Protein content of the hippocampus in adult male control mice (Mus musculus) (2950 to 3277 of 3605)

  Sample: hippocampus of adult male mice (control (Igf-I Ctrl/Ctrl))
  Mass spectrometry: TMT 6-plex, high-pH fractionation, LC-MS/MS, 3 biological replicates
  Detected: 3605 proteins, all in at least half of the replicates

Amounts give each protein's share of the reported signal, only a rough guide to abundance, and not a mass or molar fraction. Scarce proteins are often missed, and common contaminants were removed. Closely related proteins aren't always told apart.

symbol	accession	abundance (ppm)
Nt5e	Q61503	11
Gadd45gip1	Q9CR59	11
Acss1	Q99NB1	11
Ppcs	Q8VDG5	11
Faah	O08914	11
Arhgef17	Q80U35	11
Inpp5j	P59644	11
Adgrb1	Q3UHD1	11
Gcat	O88986	11
Svop	Q8BFT9	11
Ylpm1	Q9R0I7	11
Luzp1	Q8R4U7	11
Dennd5b	A2RSQ0	11
Entpd2	O55026	11
Tsc22d2	E9Q7M2	11
Csnk1a1	Q8BK63	11
Cad	B2RQC6	11
Arhgef12	Q8R4H2	11
Agfg1	Q8K2K6	11
Alg11	Q3TZM9	11
Rilpl1	Q9JJC6	11
Polr2a	P08775	11
Dnajb4	Q9D832	11
Grip1	Q925T6	11
Plxna2	P70207	11
Nt5m	Q8VCE6	11
Pde6d	O55057	11
Mrps25	Q9D125	11
Eif2b4	Q61749	11
Mtmr6	Q8VE11	11
Dpp9	Q8BVG4	11
Gnpat	P98192	11
Mboat7	Q8CHK3	11
Rint1	Q8BZ36	11
Cpq	Q9WVJ3	11
Echdc1	Q9D9V3	11
Uevld	Q3U1V6	11
Tm9sf4	Q8BH24	11
Prrc2c	Q3TLH4	11
Cmtr1	Q9DBC3	11
Tecpr2	Q3UH45	11
Carm1	Q9WVG6	11
Paox	Q8C0L6	11
Fbxl15	Q91W61	11
S1pr1	O08530	11
Ankrd63	A2ARS0	11
Abtb3	Q6GQW0	11
Tmem9b	Q9JJR8	11
Mmab	Q9D273	11
Rmdn1	Q9DCV4	11
Ehd2	Q8BH64	11
Ppox	P51175	11
Ubxn1	Q922Y1	11
Dffa	O54786	11
Pex19	Q8VCI5	11
Upf2	A2AT37	11
Nmt2	O70311	11
Tnpo1	Q8BFY9	11
Penk	P22005	11
Tanc1	Q0VGY8	11
Plcb3	P51432	11
Arf4	P61750	10
Akt1s1	Q9D1F4	10
Slc30a3	P97441	10
Tspyl4	Q8VD63	10
Gatc	Q8CBY0	10
Ptpre	P49446	10
Dag1	Q62165	10
Cpsf7	Q8BTV2	10
Snrpe	P62305	10
Kcnab1	P63143	10
Akap7	O55074	10
Col6a1	Q04857	10
Tdrkh	Q80VL1	10
Ndufaf7	Q9CWG8	10
Nrbp1	Q99J45	10
Psmg1	Q9JK23	10
Gprin3	Q8BWS5	10
Epha7	Q61772	10
Acsl5	Q8JZR0	10
Itch/Wwp1	Q8C863	10
Acads	Q07417	10
Inpp5a	Q7TNC9	10
Cope	O89079	10
Folh1	O35409	10
Mrpl13	Q9D1P0	10
Fibp	Q9JI19	10
Pla2g6	P97819	10
Tars2	Q3UQ84	10
Ago1	Q8CJG1	10
Mark3	Q03141	10
Cluh	Q5SW19	10
Slc25a42	Q8R0Y8	10
Gclm	O09172	9.9
Osbpl9	A2A8Z1	9.9
Anapc4	Q91W96	9.9
Edf1	Q9JMG1	9.9
Dr1	Q91WV0	9.9
Kpna2	P52293	9.9
Mvp	Q9EQK5	9.9
Nrp1	P97333	9.9
Pls1	Q3V0K9	9.9
Rem2	Q8VEL9	9.9
Vps35l	Q8BWQ6	9.8
Slc23a2	Q9EPR4	9.8
Skic8	Q9ERF3	9.7
Cacna1a	P97445	9.7
Ctnna1	P26231	9.7
Numa1	E9Q7G0	9.7
Adprs	Q8CG72	9.6
Nup93	Q8BJ71	9.6
Cyp2d22	Q9JKY7	9.6
Mprip	P97434	9.6
Arhgef10	Q8C033	9.5
Herc1	E9PZP8	9.5
Lnpk	Q7TQ95	9.5
Sf3a2	Q62203	9.5
Akap10	O88845	9.5
Gpld1	O70362	9.4
QNG1	G3X8U3	9.4
Cab39l	Q9DB16	9.4
Cstf2/Cstf2t	Q8BIQ5	9.4
Rnf149	Q3U2C5	9.4
Capn1	O35350	9.4
Tbc1d9b	Q5SVR0	9.3
Dhodh	O35435	9.3
Ttn	A2ASS6	9.3
Fkbp5	Q64378	9.3
Myo1b	P46735	9.3
Armcx3	Q8BHS6	9.2
Nme3	Q9WV85	9.2
Iqgap1	Q9JKF1	9.2
Arih1	Q9Z1K5	9.2
Ano8	Q6PB70	9.2
Wdr26	Q8C6G8	9.2
Srsf5	O35326	9.2
Washc1	Q8VDD8	9.2
Mvk	Q9R008	9.2
Hacd3	Q8K2C9	9.2
Arhgap12	Q8C0D4	9.1
Ube2i	P63280	9.1
Golga2	Q921M4	9.1
Gramd1b	Q80TI0	9.1
Dhx30	Q99PU8	8.9
Dnajc8	Q6NZB0	8.9
Csnk1e	Q9JMK2	8.9
Pgam2	O70250	8.9
Acap3	A2ADA6	8.9
Hdhd3	Q9CYW4	8.9
Usp39	Q3TIX9	8.9
Cpt2	P52825	8.8
Cert1	Q9EQG9	8.8
Anp32e	P97822	8.8
Ank1	Q02357	8.8
Mrpl9	Q99N94	8.8
Rimbp2	Q80U40	8.8
Eef1akmt1	Q9CY45	8.8
Bbs1	Q3V3N7	8.7
Ociad1	Q9CRD0	8.7
Prkag1	O54950	8.7
Fbll1	Q80WS3	8.7
Slc27a4	Q91VE0	8.7
Polr2h	Q923G2	8.7
Edil3	O35474	8.7
Btf3l4	Q9CQH7	8.6
Cplx3/Cplx4	Q8R1B5	8.6
Pank2	Q7M753	8.6
Elp2	Q91WG4	8.6
Tars3	Q8BLY2	8.6
Dus3l	Q91XI1	8.6
Faf1	P54731	8.5
Hmgcs1	Q8JZK9	8.5
Ttc38	A3KMP2	8.5
Tomm22	Q9CPQ3	8.5
Psme3ip1	Q91WE2	8.5
Ptar1	E9QAB6	8.5
Ctnnbl1	Q9CWL8	8.5
Arl15	Q8BGR6	8.4
Sec23b	Q9D662	8.3
Dazap1	Q9JII5	8.3
Vkorc1l1	Q6TEK5	8.3
Mapk8ip3	Q9ESN9	8.2
Thoc2	B1AZI6	8.2
Msi2	Q920Q6	8.2
Acad10	Q8K370	8.2
Gpsm1	Q6IR34	8.2
Lpcat4	Q6NVG1	8.2
Slit3	Q9WVB4	8.2
Cd82	P40237	8.2
Srpra	Q9DBG7	8.2
Anxa4	P97429	8.2
Cdk18	Q04899	8.1
Pnpla8	Q8K1N1	8.1
Rab3ip	Q68EF0	8.1
Ostf1	Q62422	8.1
Yjefn3	F6W8I0	8
Aarsd1	Q3THG9	8
Spcs2	Q9CYN2	8
Vps39	Q8R5L3	8
Nup160	Q9Z0W3	8
Jakmip1	Q8BVL9	8
Ccdc22	Q9JIG7	8
Hecw2	Q6I6G8	8
Oxsm	Q9D404	7.9
Map7d1	A2AJI0	7.9
Umps	P13439	7.9
Fam120c	Q8C3F2	7.9
Isca2	Q9DCB8	7.9
Trappc11	B2RXC1	7.9
Nup88	Q8CEC0	7.8
Atg9a	Q68FE2	7.8
Dcaf7	P61963	7.8
Kcnd2/Kcnd3	Q9Z0V2	7.8
Kidins220	A0A1Y7VMH7	7.8
Srgap1	Q91Z69	7.7
Rbm26	Q6NZN0	7.7
Arsa	P50428	7.7
Bub3	Q9WVA3	7.7
Mdp1	Q9D967	7.6
Fdxr	Q61578	7.6
Arfip2	Q8K221	7.6
Mvb12b	Q6KAU4	7.6
Brinp2	Q6DFY8	7.6
Spata2	Q8K004	7.6
Ubxn2b	Q0KL01	7.6
Fkbp1b	Q9Z2I2	7.6
Ero1a	Q8R180	7.5
Gbf1	Q6DFZ1	7.5
Rhot2	Q8JZN7	7.5
Smpd1	Q04519	7.5
Ppp2r5c	Q60996	7.5
Gorasp2	Q99JX3	7.5
Sap18	O55128	7.5
Papss1	Q60967	7.5
Wdr6	Q99ME2	7.5
Ppp1r16b	Q8VHQ3	7.5
Vps26a	P40336	7.4
Nup54	Q8BTS4	7.4
Pafah1b2	Q61206	7.4
Gba1	P17439	7.4
Tprkb	Q8QZZ7	7.4
Islr2	Q5RKR3	7.4
Wwox	Q91WL8	7.4
Edc3	Q8K2D3	7.4
Hspb1	P14602	7.3
Des	P31001	7.3
Tbc1d10a	P58802	7.3
Prelp	Q9JK53	7.3
Plppr3	Q7TPB0	7.2
Baiap3	Q80TT2	7.2
Gnb4	P29387	7.2
Arfgef1	G3X9K3	7.2
Tial1	P70318	7.2
Nck1	Q99M51	7.1
Mast3	Q3U214	7.1
Apool	Q78IK4	7.1
Diras1	Q91Z61	7.1
Chkb	O55229	7.1
Mrps6	P58064	7.1
Shmt2	Q9CZN7	7.1
Ralgapb	Q8BQZ4	7
Copz1	P61924	7
Mgrn1	Q9D074	7
Cops7b	Q8BV13	7
Glyr1	Q922P9	7
Ralyl	Q8BTF8	7
Bcar1/Nedd9	Q61140	7
Snx16	Q8C080	7
Wdr18	Q4VBE8	6.9
Prkag2	Q91WG5	6.9
Magohb/Magoh	Q9CQL1	6.9
Trpv2	Q9WTR1	6.9
Cog8	Q9JJA2	6.9
Dhrs7b	Q99J47	6.9
Atg2b	Q80XK6	6.8
Parva	Q9EPC1	6.8
Eif2b2	Q99LD9	6.8
Lysmd2	Q9D7V2	6.8
Tenm2	Q9WTS5	6.7
Rundc3a	O08576	6.7
Hdac6	Q9Z2V5	6.7
Cacng3	Q9JJV5	6.7
Sphk2	Q9JIA7	6.7
Pmch	P56942	6.7
Nek9	Q8K1R7	6.6
Ace	P09470	6.6
Fmod	P50608	6.6
Prex2	Q3LAC4	6.6
Emc2	Q9CRD2	6.6
Ubr1	O70481	6.6
Smarce1	O54941	6.6
Nenf	Q9CQ45	6.6
Hook1	Q8BIL5	6.5
Itgb8	Q0VBD0	6.5
Gabpb1	Q00420	6.5
Fmnl2/Fmnl3	A2APV2	6.5
Fuom	Q8R2K1	6.5
Comtd1	Q8BIG7	6.5
Kcnj6	P48542	6.4
Cdc16	Q8R349	6.4
Chmp2b	Q8BJF9	6.4
Rims3	Q80U57	6.4
Serpine2	Q07235	6.4
Prx	O55103	6.4
Csk	P41241	6.4
Rapgef1	Q91ZZ2	6.3
Hcn1	O88704	6.3
Isoc1	Q91V64	6.3
Ints3	Q7TPD0	6.3
Mipep	A6H611	6.3
Ighg2c	P01864	6.3
Parp1	P11103	6.2
Sel1l	Q9Z2G6	6.2
Vwa1	Q8R2Z5	6.2
Fermt3	Q8K1B8	6.2
Cul4a	Q3TCH7	6.1
Commd3	Q63829	6.1
Praf2	Q9JIG8	6.1
U2surp	Q6NV83	6.1
Becn1	O88597	6.1
Hax1	O35387	6.1
Snrnp40	Q6PE01	6.1
Glb1	P23780	6.1
Otud7a	Q8R554	6
Gns	Q8BFR4	6
Rdh13	Q8CEE7	6
Serpinf2	Q61247	6
Usp32	F8VPZ3	6